**Serum tryptophan-pathway and microbial metabolites in human gallstone disease with Liver Qi Stagnation syndrome versus healthy adults**

Fasting serum from adults with gallstones, classified under the traditional Chinese medicine pattern 'Liver Qi Stagnation', was compared with serum from healthy adults. The samples were run on a targeted LC-MS/MS panel for tryptophan metabolites, microbial products, sphingoid bases, polyamines and organic acids. 'Liver Qi Stagnation' is a clinical pattern diagnosis in traditional Chinese medicine, not a biomedical disease category.

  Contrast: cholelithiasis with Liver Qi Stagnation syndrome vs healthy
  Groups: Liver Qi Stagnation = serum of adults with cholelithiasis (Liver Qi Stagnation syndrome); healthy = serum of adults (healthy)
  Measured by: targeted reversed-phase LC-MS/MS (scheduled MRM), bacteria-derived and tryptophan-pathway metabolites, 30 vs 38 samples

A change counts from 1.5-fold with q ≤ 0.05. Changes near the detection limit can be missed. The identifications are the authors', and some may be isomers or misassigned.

Of 30 compounds tested, 1 was higher and 1 lower in “Liver Qi Stagnation” than in “healthy”.

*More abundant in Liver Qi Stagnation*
compound,fold,same_direction_in
Spermidine,2.6-fold,29/30

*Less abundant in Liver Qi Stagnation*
metabolite,fold,same_direction_in
Succinic acid,1.5-fold,27/30

The polyamine spermidine is higher in patients and succinic acid is lower. Serum spermidine partly comes from blood cells during clotting, so it can be sensitive to how samples are handled. The 38 healthy-control samples exceed the 33 controls recruited, so some are likely repeat measurements rather than separate individuals.